## Sephs1 Selenide, water dikinase 1 in Mus musculus (entries 1 to 167 of 334)

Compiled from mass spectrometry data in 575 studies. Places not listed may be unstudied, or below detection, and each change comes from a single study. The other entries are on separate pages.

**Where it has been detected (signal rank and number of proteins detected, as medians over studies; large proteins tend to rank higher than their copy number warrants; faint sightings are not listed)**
* embryonic cerebral cortex  no. 620 of 6200 (2 studies, 610 to 630)
* marginal zone B cells  no. 620 of 4900 (1 study)
* splenic marginal zone B cells  no. 630 of 4900 (1 study)
* pancreatic epithelial cells  no. 720 of 5400 (1 study)
* kidney glomerulus  no. 1100 of 8800 (1 study)
* thymus  no. 1000 of 7800 (3 studies, 640 to 1200)
* spleen T cells  no. 660 of 3300 (1 study)
* neocortex  no. 880 of 5100 (1 study)
* neural progenitor cells  no. 870 of 4600 (2 studies, 820 to 920)
* blood progenitor cells  no. 1200 of 8300 (1 study)
* cortical cultures (Mus musculus with Human alphaherpesvirus 1)  no. 840 of 4100 (1 study)
* retinal progenitor cells  no. 920 of 4700 (1 study)
* microglia  no. 1100 of 6100 (8 studies, middle half 790 to 1100)
* cortical cultures  no. 900 of 4200 (1 study)
* bone marrow pro/pre-B cells  no. 940 of 4200 (1 study)
* small cell lung cancer cells  no. 1100 of 5700 (1 study)
* natural killer cells  no. 1000 of 4600 (2 studies, 920 to 1100)
* BV-2 cells  no. 1200 of 6000 (5 studies, 1000 to 2100)
* pluripotent stem cells  no. 1300 of 7000 (1 study)
* activated B cells  no. 1300 of 7800 (2 studies, 940 to 1700)
* CD4+ T cells  no. 1200 of 6600 (8 studies, middle half 910 to 2100)
* mini-oocytes  no. 1200 of 6000 (1 study)
* kidney tubules  no. 1200 of 6100 (2 studies, 1200 to 1300)
* neural stem cells  no. 1000 of 4000 (3 studies, 860 to 1100)
* Th17 cells  no. 900 of 3100 (1 study)
* preMegE bone marrow progenitors  no. 1000 of 4200 (1 study)
* Pfa1 cells  no. 1000 of 4100 (1 study)
* primary myoblasts  no. 1200 of 6000 (1 study)
* B cells  no. 1300 of 6800 (2 studies, 1100 to 1500)
* small intestine  no. 1300 of 6000 (2 studies, 1200 to 1300)
* embryo head  no. 1400 of 7400 (1 study)
* lung adenocarcinoma cells  no. 1200 of 5500 (1 study)
* LM3 cells  no. 1200 of 5800 (1 study)
* large intestine  no. 1400 of 7300 (1 study)
* muscle stem cells  no. 1300 of 5900 (2 studies, 750 to 1800)
* peritoneal macrophages  no. 1400 of 6800 (1 study)
* Hepa 1-6 cells  no. 1300 of 6100 (2 studies, 1100 to 1600)
* splenic red pulp macrophages  no. 1400 of 6400 (1 study)
* MutuDC cells  no. 1400 of 6400 (1 study)
* cortical thymic epithelial cells  no. 960 of 2900 (1 study)
* somites  no. 1500 of 7500 (1 study)
* mast cells  no. 1400 of 6600 (1 study)
* liver endothelial cells  no. 1100 of 4100 (1 study)
* preCFU-E bone marrow progenitors  no. 1200 of 4400 (1 study)
* spleen B cells  no. 1400 of 5900 (2 studies, 1200 to 1600)
* forearm bone  no. 1500 of 6400 (1 study)
* B16-F10 cells  no. 1600 of 7400 (1 study)
* pericytes  no. 1300 of 5000 (1 study)
* neuroblastoma tumor  no. 1700 of 8200 (2 studies, 1600 to 1700)
* cortical neurons  no. 1400 of 6000 (5 studies, 770 to 4800)
* Paneth cells  no. 1300 of 4600 (1 study)
* cultured microglia  no. 1600 of 7000 (1 study)
* spleen  no. 1500 of 6600 (11 studies, middle half 1100 to 1800)
* activated splenocytes  no. 1300 of 5000 (1 study)
* Paneth cells (Mus musculus with Salmonella enterica)  no. 1300 of 4600 (1 study)
* cortical neurons (Mus musculus with West Nile virus)  no. 1300 of 4800 (1 study)
* tendon  no. 1000 of 3000 (2 studies, 260 to 1800)
* naive CD8+ T cells  no. 1300 of 4700 (2 studies, 930 to 1700)
* anterior presomitic mesoderm  no. 1600 of 7500 (1 study)
* IMG microglial cells  no. 1700 of 7700 (2 studies, 990 to 2300)
* CD8+ T cells  no. 1600 of 6500 (14 studies, middle half 940 to 2200)
* glomeruli  no. 1900 of 9700 (1 study)
* iKras PDAC cells  no. 1400 of 5100 (1 study)
* splenic CD4+ T cells  no. 800 of 1700 (1 study)
* primary hepatocytes  no. 1400 of 4900 (2 studies, 1100 to 1600)
* cardiac outflow tract  no. 1500 of 6200 (1 study)
* femur  no. 1500 of 6200 (1 study)
* ovary  no. 1600 of 6900 (2 studies, 1300 to 2000)
* pelvis  no. 1500 of 6100 (1 study)
* blastocyst  no. 1300 of 4400 (3 studies, 1200 to 2000)
* pre-B cells  no. 1100 of 3000 (2 studies, 430 to 1800)
* Th2 cells  no. 1700 of 7200 (2 studies, 870 to 2600)
* bEnd.3 cells  no. 1500 of 5300 (2 studies, 1400 to 1600)
* skin  no. 1500 of 5400 (2 studies, 1300 to 1700)
* intestine  no. 1800 of 7600 (3 studies, 1700 to 2600)
* gonadal adipose tissue  no. 1700 of 6400 (1 study)
* KPK cells  no. 1300 of 3700 (1 study)
* peripheral nerve  no. 1100 of 2900 (1 study)
* pancreas  no. 1800 of 7000 (3 studies, 1700 to 1800)
* stomach  no. 1900 of 7700 (3 studies, 1700 to 1900)
* lens fiber cells  no. 1000 of 2300 (1 study)
* renal proximal tubule cells  no. 980 of 2000 (1 study)
* AML cells  no. 1600 of 5600 (1 study)
* bone marrow  no. 1700 of 6200 (3 studies, 1400 to 2000)
* posterior presomitic mesoderm  no. 1900 of 7400 (1 study)
* immortalized bone marrow-derived macrophages  no. 1500 of 4400 (5 studies, 1300 to 2400)
* Hoxb8 progenitor cells  no. 1500 of 4800 (1 study)
* liver  no. 1600 of 5100 (77 studies, middle half 1300 to 1800)
* Ba/F3 cells  no. 1600 of 4900 (3 studies, 1100 to 1700)
* neural retina  no. 1800 of 6200 (2 studies, 1100 to 2500)
* lung neutrophils  no. 1400 of 4000 (2 studies, 1100 to 1700)
* sublingual gland  no. 1400 of 3900 (1 study)
* calvarial osteoblasts  no. 1600 of 4800 (1 study)
* T-cell blasts  no. 1500 of 4100 (1 study)
* lung fibroblasts  no. 1900 of 7100 (1 study)
* Hoxb8-derived macrophages  no. 1600 of 5100 (2 studies, 1300 to 1900)
* spermatogonia  no. 1900 of 7300 (1 study)
* cytotoxic T cells  no. 1900 of 6600 (5 studies, 860 to 2200)
* pancreatic cancer cells  no. 1900 of 7100 (1 study)
* C2C12 myoblasts  no. 950 of 1700 (1 study)
* NCU10K cells  no. 1400 of 3600 (1 study)
* forebrain  no. 2000 of 7600 (1 study)
* brain endothelial cells  no. 1600 of 4900 (4 studies, 1400 to 2000)
* embryonic fibroblasts  no. 1700 of 5300 (24 studies, middle half 1200 to 2100)
* fibroblasts  no. 1900 of 6400 (2 studies, 1300 to 2400)
* subcutaneous white adipose tissue  no. 1800 of 6100 (3 studies, 1800 to 2200)
* Neuro-2a cells  no. 2000 of 6900 (3 studies, 1700 to 2800)
* rectus femoris muscle  no. 1200 of 2700 (1 study)
* head  no. 1800 of 5800 (1 study)
* submandibular gland  no. 1500 of 3900 (1 study)
* 3T3-L1 adipocytes  no. 1300 of 3000 (1 study)
* hippocampal neurons  no. 2000 of 7300 (2 studies, 1700 to 2400)
* intestinal organoids  no. 1700 of 5300 (2 studies, 1300 to 2200)
* Hoxb8-derived neutrophils  no. 1500 of 3900 (1 study)
* E0771 cells  no. 1900 of 6000 (1 study)
* spinal cord neural stem cells  no. 1800 of 5400 (1 study)
* oocytes and preimplantation embryos  no. 1200 of 2600 (1 study)
* γδT17 cells  no. 1900 of 6100 (1 study)
* calvaria  no. 1600 of 4600 (1 study)
* RAW264.7 cells  no. 1800 of 5300 (3 studies, 910 to 2200)
* jejunum  no. 1800 of 5400 (3 studies, 920 to 1900)
* preosteoclasts  no. 1800 of 5600 (1 study)
* pancreatic islets  no. 2100 of 7200 (4 studies, 1500 to 3300)
* lung  no. 1900 of 5700 (18 studies, middle half 1500 to 2400)
* kidney  no. 1800 of 5500 (20 studies, middle half 1500 to 2500)
* bone marrow monocytes  no. 1600 of 4100 (1 study)
* astrocytes  no. 2100 of 6800 (2 studies, 1600 to 2500)
* embryonic stem cells  no. 1800 of 4900 (26 studies, middle half 1100 to 2400)
* cochlea  no. 890 of 1300 (1 study)
* lymph node T cells  no. 2100 of 7000 (1 study)
* dentate gyrus granule cell layer  no. 1500 of 3700 (1 study)
* CLU177 cells  no. 1600 of 4100 (1 study)
* inhibitory forebrain neurons  no. 1600 of 3800 (1 study)
* muscle  no. 1500 of 3500 (1 study)
* lineage-negative bone marrow cells  no. 1600 of 4000 (1 study)
* T cells  no. 1800 of 5100 (4 studies, 500 to 2500)
* cerebellum  no. 1900 of 5700 (8 studies, middle half 1700 to 2100)
* quadriceps muscle  no. 1700 of 4200 (2 studies, 1200 to 2200)
* LSK hematopoietic stem and progenitor cells  no. 1000 of 1500 (1 study)
* forepaw  no. 1500 of 3500 (1 study)
* macrophages  no. 1900 of 5500 (2 studies, 1700 to 2200)
* morula  no. 1700 of 4300 (2 studies, 1600 to 1800)
* retina  no. 1700 of 4500 (12 studies, middle half 1400 to 2200)
* epididymal white adipose tissue  no. 2000 of 6200 (3 studies, 2000 to 2200)
* muscle-tendon junction  no. 1500 of 3400 (1 study)
* muscle satellite cells  no. 1400 of 2700 (1 study)
* mammary tumor cells  no. 1400 of 2800 (2 studies, 1200 to 1600)
* gastruloids  no. 1900 of 5000 (1 study)
* immortalized macrophages  no. 1900 of 4900 (1 study)
* aorta  no. 1800 of 4800 (1 study)
* intestinal epithelial cells  no. 2300 of 7300 (1 study)
* C2C12 cells  no. 2100 of 6100 (2 studies, 1500 to 2700)
* reprogrammed hepatocytes  no. 1700 of 3800 (1 study)
* NIH-3T3 cells  no. 1900 of 4900 (7 studies, 1100 to 2800)
* gastrocnemius muscle  no. 1700 of 3800 (4 studies, 1600 to 1800)
* peritoneal exudate cells  no. 1900 of 4700 (1 study)
* hematopoietic progenitor cells  no. 2200 of 6600 (1 study)
* gonadal white adipocytes  no. 2400 of 7600 (1 study)
* dorsal root ganglion  no. 2400 of 7900 (3 studies, 2300 to 2800)
* bone marrow-derived macrophages  no. 2200 of 6100 (9 studies, middle half 1500 to 2500)
* colon  no. 1900 of 4800 (7 studies, 1600 to 2300)
* glomerulus  no. 2000 of 5100 (4 studies, 810 to 2700)
* alveolar macrophages  no. 1800 of 4000 (1 study)
* skeletal muscle  no. 1700 of 3700 (11 studies, middle half 1500 to 2000)
* soleus muscle  no. 1900 of 4500 (6 studies, 1300 to 2200)
* cortical GFP-negative cells  no. 1800 of 3900 (2 studies, 1000 to 2600)
* GT1-7 cells  no. 1700 of 3700 (1 study)